Title: Eukaryotic translation initiation factor 1b (EIF1B) in Sus scrofa

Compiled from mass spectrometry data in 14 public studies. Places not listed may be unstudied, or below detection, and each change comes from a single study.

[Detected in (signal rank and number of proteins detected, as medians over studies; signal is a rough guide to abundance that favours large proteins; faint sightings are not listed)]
• WSL cells — rank 360 of 3600 (1 study)
• pancreatic ductal organoids — rank 930 of 8300 (1 study)
• triceps brachii muscle — rank 410 of 950 (1 study)
• skeletal muscle — rank 680 of 1800 (2 studies, 610 to 750)
• jejunum (Sus scrofa domesticus with Porcine epidemic diarrhea virus) — rank 710 of 1300 (1 study)
• jejunum — rank 880 of 1300 (1 study)
• airway leukocytes — rank 1300 of 2400 (1 study)
• cerebral cortex — rank 1800 of 4600 (1 study)
• peripheral blood mononuclear cells — rank 1500 of 2800 (1 study)
• lung — rank 1400 of 2400 (1 study)
• caudate nucleus — rank 2300 of 5100 (1 study)
• endometrium — rank 2400 of 5100 (1 study)
• anterior pituitary cells — rank 2900 of 6400 (1 study)
• left atrium — rank 2700 of 5200 (1 study)
• longissimus dorsi muscle — rank 3000 of 5100 (1 study)
• right atrium — rank 3100 of 5200 (1 study)
• pancreas — rank 3600 of 6500 (2 studies, 3100 to 4100)
• left ventricle — rank 3200 of 5000 (1 study)
• right ventricle — rank 3300 of 5000 (1 study)

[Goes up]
• jejunum of 7-day-old piglets; PEDV infection vs uninfected control: 1.5x (n=7)